Prpf4b, Serine/threonine-protein kinase PRP4 homolog, Rattus norvegicus

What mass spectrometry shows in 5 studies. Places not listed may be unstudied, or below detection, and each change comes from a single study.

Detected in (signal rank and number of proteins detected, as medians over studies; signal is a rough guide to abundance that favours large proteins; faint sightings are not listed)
- R28 cells | rank 870 of 4200 (1 study)
- neurointermediate lobe of pituitary | rank 1300 of 7000 (1 study)
- heart | rank 4000 of 6700 (1 study)
- right ventricle | rank 3700 of 5300 (1 study)
- left atrium | rank 3800 of 5600 (1 study)
- right atrium | rank 3900 of 5700 (1 study)

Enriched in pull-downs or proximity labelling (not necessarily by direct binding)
- RNA-interactome-capture pull-downs from cultured neonatal rat cardiomyocytes | UV crosslinked vs non-crosslinked, phenylephrine-treated cells | 3.6× (n=2)